Lipid droplet hydrolase 1 (LDH1) in Saccharomyces cerevisiae

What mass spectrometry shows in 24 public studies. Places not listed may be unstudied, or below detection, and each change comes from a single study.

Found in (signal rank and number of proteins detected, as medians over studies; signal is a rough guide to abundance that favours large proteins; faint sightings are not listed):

meiotic cells — rank 1200 of 2600 (1 study)
cultured cells — rank 1900 of 3700 (16 studies, middle half 1600 to 2500)

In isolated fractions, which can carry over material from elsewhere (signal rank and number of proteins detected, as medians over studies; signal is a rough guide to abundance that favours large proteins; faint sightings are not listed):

cultured cells, ER membranes, Rtn1 immunoisolation — rank 390 of 1600 (1 study)
cultured cells, vacuoles — rank 560 of 2000 (1 study)
cultured cells, vacuolar membrane — rank 740 of 2600 (1 study)
cultured cells, carbonate-washed membranes — rank 850 of 2900 (1 study)

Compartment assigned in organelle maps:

lipid droplet — yeast cells

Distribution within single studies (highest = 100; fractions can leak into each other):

fractions of cultured cells: ER membranes, Rtn1 immunoisolation 100, carbonate-washed membranes 29, crude membranes 18, whole 10

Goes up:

tunicamycin (4 h) vs untreated, in wild-type Saccharomyces cerevisiae cells grown in SCD medium: 3.8x (n=4)
rpn4 deletion vs wild type, both untreated, in wild-type Saccharomyces cerevisiae cells grown in SCD medium: 2x (n=4)
tunicamycin (4 h) vs untreated, in rpn4 deletion cells, in wild-type Saccharomyces cerevisiae cells grown in SCD medium: 2x (n=4)
ups1Δ vs wild type, in Saccharomyces cerevisiae cells grown in synthetic complete glucose medium: 1.5x (n=4)
2 h glycerol at 37°C vs glucose, wild type, in Saccharomyces cerevisiae BY4741 cells: 1.8x (n=4)
8 mM DTT (2 h) vs untreated, in whole-cell homogenate of Saccharomyces cerevisiae (strain SSY122) cells grown in SCD medium: 3.8x (n=3)
2 ug/ml tunicamycin (3 h) vs untreated, in whole-cell homogenate of Saccharomyces cerevisiae (strain SSY122) cells grown in SCD medium: 2.9x (n=3)
ethanol vs glucose as carbon source, wild type, in Saccharomyces cerevisiae cells: 2.2x (n=4)

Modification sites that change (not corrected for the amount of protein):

S14 phosphorylation (P38139): 8 days of starvation vs exponential growth, both untreated, in Saccharomyces cerevisiae cells grown in SD medium: quantified only in day 8 untreated (n=3)